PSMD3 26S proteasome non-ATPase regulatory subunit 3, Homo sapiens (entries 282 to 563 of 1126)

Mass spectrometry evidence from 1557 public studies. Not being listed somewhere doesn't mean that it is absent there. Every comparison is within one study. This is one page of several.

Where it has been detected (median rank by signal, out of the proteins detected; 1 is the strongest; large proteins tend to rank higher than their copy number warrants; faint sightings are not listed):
- HEK293 Flp-In cells  rank 680 of 8400 (1 study)
- Huh7 cells (Homo sapiens with Severe acute respiratory syndrome coronavirus 2)  rank 570 of 5900 (2 studies, 530 to 620)
- sperm  rank 380 of 2600 (9 studies, middle half 270 to 500)
- EOL-1 cells  rank 570 of 5900 (1 study)
- podocytes  rank 390 of 2700 (2 studies, 310 to 460)
- nasal epithelium ALI culture  rank 490 of 4300 (1 study)
- AGS cells  rank 540 of 5300 (3 studies, 490 to 880)
- imBMEP-A cells  rank 440 of 3500 (1 study)
- myoblasts (Homo sapiens with Zika virus)  rank 430 of 3300 (1 study)
- H226 cells  rank 420 of 3100 (1 study)
- RD cells (Homo sapiens with Enterovirus A71)  rank 380 of 2600 (1 study)
- H9 embryonic stem cells  rank 510 of 4600 (1 study)
- nasal epithelium ALI culture (Homo sapiens with Severe acute respiratory syndrome coronavirus 2)  rank 500 of 4300 (1 study)
- colon cancer cells  rank 590 of 6100 (1 study)
- MIA PaCa-2 cells  rank 540 of 5100 (13 studies, middle half 410 to 640)
- LS174T cells  rank 520 of 4700 (2 studies, 480 to 570)
- PC-3 and PC-3M cells  rank 390 of 2600 (1 study)
- internal thoracic artery endothelial cells  rank 420 of 3000 (1 study)
- iPSC-derived neurons  rank 630 of 6800 (6 studies, 300 to 1100)
- ovarian carcinoma  rank 510 of 4400 (1 study)
- RPMI-8226 cells  rank 600 of 6200 (2 studies, 440 to 760)
- NT2 cells  rank 600 of 6100 (2 studies, 520 to 680)
- fibroblasts  rank 580 of 5700 (6 studies, 370 to 810)
- T24 cells  rank 510 of 4400 (4 studies, 190 to 1200)
- NCI-H929 cells  rank 710 of 8500 (1 study)
- SET-2 cells  rank 590 of 5900 (1 study)
- PC-3 cells  rank 590 of 5800 (10 studies, middle half 430 to 820)
- pluripotent stem cells  rank 580 of 5600 (1 study)
- MFM223 and MDA-MB-231 cells  rank 650 of 6900 (1 study)
- SW48 cells  rank 450 of 3400 (1 study)
- HEL92.1.7 cells  rank 600 of 5800 (1 study)
- urothelial cells  rank 680 of 7500 (1 study)
- SK-N-BE(2) cells  rank 640 of 6600 (2 studies, 460 to 810)
- pancreatic cancer cells  rank 620 of 6300 (3 studies, 490 to 1100)
- KM12C cells  rank 650 of 6800 (1 study)
- HL-60 cells  rank 530 of 4600 (6 studies, 350 to 800)
- cancer-associated fibroblasts  rank 650 of 6700 (2 studies, 330 to 970)
- Panc 10.05 cells  rank 580 of 5500 (1 study)
- HSMM-C3 cells  rank 510 of 4100 (1 study)
- LUHMES cells  rank 540 of 4700 (2 studies, 170 to 920)
- gastric cancer cell lines  rank 680 of 7500 (1 study)
- neural progenitor cells  rank 600 of 5700 (5 studies, 240 to 660)
- iPSC-derived endothelial cells  rank 650 of 6700 (1 study)
- retinal pigment epithelium  rank 670 of 7100 (1 study)
- ovarian tumor  rank 680 of 7300 (3 studies, 650 to 1300)
- intestinal epithelial cell monolayers  rank 590 of 5500 (1 study)
- Ishikawa cells  rank 580 of 5400 (2 studies, 400 to 770)
- lymphoma cell lines  rank 760 of 9100 (1 study)
- PLB-985 cells  rank 610 of 5900 (1 study)
- ACHN cells  rank 470 of 3400 (1 study)
- HEK293T cells  rank 570 of 5100 (48 studies, middle half 390 to 710)
- 92-1 cells  rank 430 of 2900 (1 study)
- MV4-11 cells  rank 640 of 6300 (6 studies, 410 to 850)
- DKFZ-BT66 cells  rank 610 of 5700 (1 study)
- NB4 cells  rank 560 of 4900 (2 studies, 560 to 570)
- diffuse intrinsic pontine glioma cells  rank 410 of 2600 (1 study)
- PEER cells  rank 470 of 3400 (1 study)
- renal proximal tubular epithelial cells  rank 700 of 7500 (1 study)
- T47D cells  rank 530 of 4300 (8 studies, middle half 440 to 640)
- aortic endothelial cells  rank 640 of 6100 (2 studies, 260 to 1000)
- urothelial cells (Homo sapiens with BK polyomavirus)  rank 700 of 7500 (1 study)
- hepatocyte-like cells  rank 470 of 3300 (1 study)
- PL-21 cells  rank 620 of 5700 (1 study)
- renal proximal tubular epithelial cells (Homo sapiens with BK polyomavirus)  rank 710 of 7500 (1 study)
- KG-1a cells  rank 630 of 6000 (1 study)
- Flp-In 293 cells  rank 720 of 7700 (1 study)
- SK-OV-3 cells  rank 540 of 4400 (4 studies, 140 to 1100)
- UT-7 cells  rank 630 of 5900 (1 study)
- Mono-Mac-6 cells  rank 640 of 6000 (1 study)
- triple-negative breast cancer cells  rank 390 of 2300 (1 study)
- CCRF-CEM cells  rank 500 of 3600 (1 study)
- UM-UC-3 cells  rank 530 of 4100 (2 studies, 530 to 540)
- OVCAR-8 cells  rank 640 of 6000 (3 studies, 500 to 850)
- iPSC-derived midbrain progenitor cells  rank 680 of 6700 (1 study)
- HBEC3-KT cells  rank 570 of 4600 (1 study)
- HaCaT cells (Homo sapiens with Human alphaherpesvirus 1)  rank 640 of 5800 (1 study)
- bone marrow mesenchymal progenitor cells  rank 490 of 3500 (1 study)
- liver spheroids  rank 510 of 3700 (2 studies, 420 to 600)
- HT-29 cells  rank 710 of 7100 (6 studies, 540 to 1200)
- CHME3 cells  rank 520 of 3800 (1 study)
- pancreatic β-like cell spheroids  rank 410 of 2400 (1 study)
- NCI-H2030 cells  rank 630 of 5600 (2 studies, 450 to 810)
- skeletal muscle myotubes  rank 490 of 3400 (2 studies, 460 to 520)
- DLD-1 cells  rank 520 of 3800 (9 studies, middle half 440 to 590)
- microglia  rank 720 of 7200 (1 study)
- melanoma  rank 720 of 7300 (3 studies, 360 to 1400)
- A549-ACE2 cells  rank 640 of 5700 (3 studies, 290 to 830)
- lens  rank 250 of 880 (2 studies, 200 to 300)
- BE(2)-C cells  rank 630 of 5400 (2 studies, 500 to 760)
- pluripotent stem cell-derived neurons  rank 540 of 4100 (1 study)
- HFE cells  rank 350 of 1700 (1 study)
- endothelial colony forming cells  rank 780 of 8300 (1 study)
- Ewing sarcoma cells  rank 730 of 7300 (1 study)
- SK-HEP-1 cells  rank 520 of 3600 (1 study)
- upper respiratory tract swabs (Homo sapiens with Severe acute respiratory syndrome coronavirus 2)  rank 300 of 1200 (1 study)
- iPSC-derived microglia  rank 590 of 4800 (4 studies, 280 to 1000)
- RS4;11 cells  rank 660 of 5800 (1 study)
- OMM2.3 cells  rank 490 of 3300 (1 study)
- HepG2 cells  rank 660 of 5800 (21 studies, middle half 570 to 930)
- iris  rank 450 of 2800 (1 study)
- prostate tumor xenograft  rank 340 of 1500 (1 study)
- breast cell lines  rank 420 of 2300 (1 study)
- THP-1 macrophages  rank 600 of 4800 (9 studies, middle half 530 to 750)
- P12-ICHIKAWA cells  rank 500 of 3300 (1 study)
- SW1463 cells  rank 810 of 8600 (1 study)
- H441 cells  rank 760 of 7600 (3 studies, 550 to 790)
- 22Rv1 cells  rank 620 of 5100 (8 studies, middle half 500 to 1100)
- AC16 cells  rank 700 of 6500 (2 studies, 620 to 790)
- dental pulp stem cells  rank 580 of 4400 (1 study)
- NCI-H1650 cells  rank 510 of 3300 (1 study)
- BT-20 cells  rank 680 of 6000 (2 studies, 570 to 800)
- blood  rank 410 of 2200 (2 studies, 350 to 480)
- Huh7 cells  rank 740 of 6900 (13 studies, middle half 570 to 880)
- OCI-AML2 cells  rank 650 of 5200 (2 studies, 570 to 720)
- SEM cells  rank 810 of 8100 (1 study)
- red blood cells  rank 250 of 760 (5 studies, 180 to 320)
- iPS cells  rank 520 of 3400 (5 studies, 380 to 680)
- hCMEC/D3 cells  rank 670 of 5500 (2 studies, 460 to 880)
- skin-derived mast cells  rank 570 of 4100 (1 study)
- hematopoietic stem cells  rank 530 of 3500 (1 study)
- RPE1 cells  rank 500 of 3000 (5 studies, 440 to 1000)
- bone marrow reticulocytes  rank 380 of 1700 (1 study)
- MOLT-16 cells  rank 530 of 3400 (1 study)
- LPS141 cells  rank 740 of 6600 (1 study)
- hTERT-BJ-5ta fibroblasts  rank 440 of 2300 (1 study)
- neuroepithelial stem cells  rank 520 of 3200 (1 study)
- OPM-2 cells  rank 820 of 8100 (1 study)
- HFF-1 cells  rank 630 of 4700 (4 studies, 410 to 840)
- A549-ACE2 cells (Homo sapiens with Severe acute respiratory syndrome coronavirus 2)  rank 690 of 5700 (3 studies, 260 to 860)
- 786-O cells  rank 370 of 1600 (3 studies, 150 to 460)
- iPSC-derived podocytes  rank 530 of 3400 (1 study)
- bronchial epithelial cells (Homo sapiens with Severe acute respiratory syndrome-related coronavirus)  rank 680 of 5400 (1 study)
- NCI-H292 cells  rank 410 of 2000 (1 study)
- breast  rank 600 of 4200 (4 studies, 570 to 1700)
- NUGC cells  rank 440 of 2200 (1 study)
- iPSC-derived astrocytes  rank 760 of 6800 (4 studies, 490 to 2000)
- NCI-H660 cells  rank 900 of 9500 (1 study)
- ACH-3P cells  rank 470 of 2600 (1 study)
- neuroblastoma cells  rank 480 of 2700 (2 studies, 340 to 620)
- ME-1 cells  rank 700 of 5800 (1 study)
- foreskin fibroblasts  rank 510 of 3000 (3 studies, 320 to 840)
- SCC61 cells  rank 540 of 3300 (1 study)
- LOUCY cells  rank 560 of 3600 (1 study)
- RD cells  rank 820 of 7700 (2 studies, 760 to 880)
- MKN cells  rank 440 of 2200 (1 study)
- T cells  rank 570 of 3700 (7 studies, 310 to 1200)
- skin fibroblasts  rank 590 of 3900 (10 studies, middle half 490 to 690)
- MOLM-13 cells  rank 650 of 4800 (4 studies, 620 to 790)
- Jurkat cells  rank 700 of 5600 (19 studies, middle half 490 to 1100)
- mobilized peripheral blood CD34+ cells  rank 860 of 8300 (1 study)
- THP-1 cells  rank 630 of 4400 (20 studies, middle half 500 to 820)
- SK-N-SH cells (Homo sapiens with West Nile virus)  rank 530 of 3200 (1 study)
- MCF7 cells  rank 610 of 4200 (37 studies, middle half 460 to 720)
- CD34+ hematopoietic stem/progenitor cells  rank 790 of 7000 (1 study)
- Caki-1 cells  rank 450 of 2200 (3 studies, 340 to 600)
- myospheres  rank 470 of 2500 (1 study)
- JHOC-5 cells  rank 790 of 6900 (2 studies, 700 to 870)
- brainstem organoids  rank 520 of 3000 (1 study)
- activated CD4+ T cells  rank 560 of 3400 (1 study)
- SCaBER cells  rank 700 of 5400 (1 study)
- LP-1 cells  rank 870 of 8100 (1 study)
- RPTEC/TERT1 cells  rank 560 of 3300 (2 studies, 520 to 600)
- umbilical vein endothelial cells  rank 620 of 4100 (6 studies, 420 to 1000)
- bronchial epithelial cells (Homo sapiens with Severe acute respiratory syndrome coronavirus 2)  rank 710 of 5400 (1 study)
- peripheral blood leukocytes  rank 620 of 4100 (1 study)
- testis  rank 610 of 3900 (2 studies, 480 to 740)
- SK-N-SH cells (Homo sapiens with Japanese encephalitis virus)  rank 550 of 3200 (1 study)
- 3D bone model  rank 560 of 3300 (1 study)
- KARPAS-45 cells  rank 560 of 3400 (1 study)
- JSQ-3 cells  rank 560 of 3300 (1 study)
- Mast97 cells  rank 920 of 8700 (1 study)
- 2-cell embryo  rank 770 of 6100 (1 study)
- iPSC-derived cardiomyocyte differentiation culture  rank 650 of 4400 (1 study)
- A2780 cells  rank 770 of 6100 (4 studies, 660 to 1300)
- MCF10A cells  rank 580 of 3400 (11 studies, middle half 460 to 890)
- memory T cells  rank 730 of 5500 (1 study)
- cardiac fibroblasts  rank 560 of 3200 (2 studies, 380 to 740)
- MAST109 cells  rank 920 of 8700 (1 study)
- synovial fibroblasts  rank 770 of 6000 (1 study)
- differentiated neurons  rank 560 of 3200 (1 study)
- HGEK-16 gingival keratinocytes  rank 550 of 3100 (1 study)
- HSB-2 cells  rank 570 of 3300 (1 study)
- UMRC-2 cells  rank 490 of 2400 (1 study)
- H4 cells  rank 720 of 5100 (1 study)
- HGEK-16 gingival keratinocytes (Homo sapiens with Aggregatibacter aphrophilus)  rank 580 of 3300 (1 study)
- luminal progenitor cells  rank 770 of 5800 (1 study)
- HEL cells  rank 740 of 5500 (1 study)
- tonsil  rank 710 of 5000 (1 study)
- kidney tubulointerstitium  rank 840 of 6800 (1 study)
- keratinocytes  rank 650 of 4100 (6 studies, 440 to 800)
- leukemic stem/progenitor cells  rank 900 of 7800 (1 study)
- THP-1 cells (Homo sapiens with Mycobacterium marinum)  rank 560 of 3100 (1 study)
- RC-K8 cells  rank 900 of 7800 (1 study)
- HFE145 cells  rank 500 of 2400 (1 study)
- SK-N-SH cells  rank 590 of 3300 (1 study)
- ventricular zone  rank 520 of 2600 (1 study)
- granulosa cells  rank 650 of 4000 (4 studies, 520 to 1100)
- acute myeloid leukemia cells  rank 680 of 4300 (1 study)
- KCNR cells  rank 960 of 8700 (1 study)
- urinary bladder  rank 570 of 3100 (2 studies, 520 to 620)
- pancreatic tumor epithelium  rank 580 of 3200 (1 study)
- OMM2.5 cells  rank 600 of 3400 (1 study)
- HEK293T cells (Homo sapiens with Severe acute respiratory syndrome coronavirus 2)  rank 750 of 5200 (1 study)
- SK-MEL-2 cells  rank 840 of 6600 (1 study)
- SU-DIPGXIII cells  rank 530 of 2600 (1 study)
- iPSC-derived cardiomyocytes  rank 710 of 4600 (8 studies, middle half 460 to 1000)
- peripheral blood leukemia cells  rank 790 of 5600 (3 studies, 720 to 810)
- coronary artery smooth muscle cells  rank 630 of 3600 (2 studies, 540 to 720)
- SK-N-BE(2)-C cells  rank 720 of 4700 (1 study)
- OCI-AML3 cells  rank 690 of 4300 (3 studies, 620 to 740)
- CD3+ T cells  rank 590 of 3100 (1 study)
- germinal vesicle oocytes  rank 820 of 6000 (1 study)
- cortical neurons  rank 490 of 2200 (1 study)
- craniopharyngioma  rank 640 of 3600 (1 study)
- skin tumor  rank 860 of 6500 (1 study)
- AsPC-1 cells  rank 670 of 4000 (3 studies, 640 to 880)
- HGEK-16 gingival keratinocytes (Homo sapiens with Aggregatibacter actinomycetemcomitans)  rank 620 of 3300 (1 study)
- MKN45 cells  rank 530 of 2400 (1 study)
- dermal fibroblasts  rank 780 of 5300 (10 studies, middle half 580 to 900)
- OVCAR-3 cells  rank 920 of 7300 (3 studies, 800 to 1200)
- glioblastoma tumor  rank 600 of 3100 (1 study)
- cardiac organoids  rank 780 of 5200 (2 studies, 680 to 880)
- bronchial epithelial cells  rank 660 of 3700 (3 studies, 620 to 700)
- AML cells  rank 830 of 5800 (4 studies, 300 to 1500)
- LM3 cells  rank 790 of 5300 (1 study)
- SK-BR-3 cells  rank 810 of 5600 (3 studies, 550 to 1800)
- hippocampal graft (Homo sapiens with Mus musculus)  rank 950 of 7600 (1 study)
- AC16 cells (Homo sapiens with Severe acute respiratory syndrome coronavirus 2)  rank 720 of 4400 (1 study)
- retina  rank 700 of 4100 (2 studies, 480 to 910)
- bone marrow stromal cells  rank 580 of 2800 (2 studies, 540 to 620)
- brain organoids (Homo sapiens with Oropouche virus)  rank 790 of 5200 (1 study)
- 451Lu cells  rank 690 of 4000 (1 study)
- neural stem cell spheroids  rank 560 of 2600 (1 study)
- HPAF-II cells  rank 570 of 2700 (3 studies, 510 to 800)
- SK-N-SH cells (Homo sapiens with Severe acute respiratory syndrome coronavirus 2)  rank 750 of 4600 (1 study)
- H460 cells  rank 760 of 4800 (2 studies, 360 to 1200)
- CD34+ bone marrow cells  rank 700 of 4100 (1 study)
- low-density neutrophils  rank 620 of 3200 (1 study)
- pancreatic islets  rank 750 of 4700 (3 studies, 490 to 1200)
- A549-ACE2 cells (Homo sapiens with Severe acute respiratory syndrome-related coronavirus)  rank 830 of 5700 (1 study)
- glioblastoma stem cells  rank 600 of 2900 (2 studies, 250 to 950)
- induced hepatocytes  rank 850 of 5900 (1 study)
- stratum corneum  rank 660 of 3500 (1 study)
- ES-2 cells  rank 780 of 4800 (1 study)
- carotid atherosclerotic plaque  rank 740 of 4400 (1 study)
- Panc-1 cells  rank 840 of 5600 (8 studies, middle half 730 to 880)
- CA1 region of hippocampus  rank 820 of 5300 (1 study)
- epidermis of skin equivalent  rank 680 of 3700 (1 study)
- regulatory T cells  rank 630 of 3100 (1 study)
- cardiac endothelial cells  rank 1000 of 8400 (1 study)
- RH36 cells  rank 740 of 4300 (1 study)
- CD4+ CAR-T cells  rank 810 of 5100 (1 study)
- induced regulatory T cells  rank 670 of 3500 (1 study)
- left atrial appendage  rank 530 of 2200 (1 study)
- conventional CD4+ T cells  rank 620 of 3000 (1 study)
- decidua  rank 500 of 1900 (1 study)
- lung tumor  rank 790 of 4700 (5 studies, 570 to 1300)
- SNU-475 cells  rank 370 of 1000 (1 study)
- SQ20B cells  rank 650 of 3200 (1 study)
- naive T cells  rank 840 of 5400 (1 study)
- NCI-H1975 cells  rank 850 of 5500 (2 studies, 300 to 1400)
- bone marrow mesenchymal stromal cells  rank 800 of 4800 (2 studies, 680 to 920)
- bone marrow plasma cells  rank 810 of 4900 (2 studies, 440 to 1200)
- BEAS-2B cells  rank 580 of 2500 (3 studies, 340 to 1300)
- HBLAK cells  rank 570 of 2400 (1 study)
- blood platelets  rank 590 of 2600 (4 studies, 540 to 1200)
- peripheral blood AML blasts  rank 860 of 5500 (1 study)
- umbilical cord blood  rank 540 of 2200 (1 study)
- honeycomb cyst airway  rank 690 of 3500 (1 study)
- iPSC-derived midbrain dopaminergic neurons  rank 960 of 6800 (2 studies, 890 to 1000)
- IGROV1 cells  rank 840 of 5200 (1 study)
- Tig120 fibroblasts  rank 690 of 3500 (1 study)
- HGEK-16 gingival keratinocytes (Homo sapiens with Aggregatibacter aphrophilus with Aggregatibacter actinomycetemcomitans)  rank 680 of 3300 (1 study)
- brown adipocytes  rank 650 of 3100 (1 study)
- WM-266-4 cells  rank 580 of 2500 (1 study)
- dentate gyrus  rank 820 of 4900 (1 study)
- proximal tubular epithelial cells  rank 940 of 6400 (1 study)
- gingival fibroblasts (Homo sapiens with Human alphaherpesvirus 1)  rank 850 of 5200 (1 study)
- NCI-H23 cells  rank 870 of 5400 (2 studies, 720 to 1000)
- prostate cancer cells  rank 990 of 7100 (3 studies, 670 to 1000)
- lung  rank 690 of 3400 (9 studies, middle half 660 to 1200)
- HFF cells infected with parasites (Toxoplasma gondii with Homo sapiens)  rank 750 of 4000 (1 study)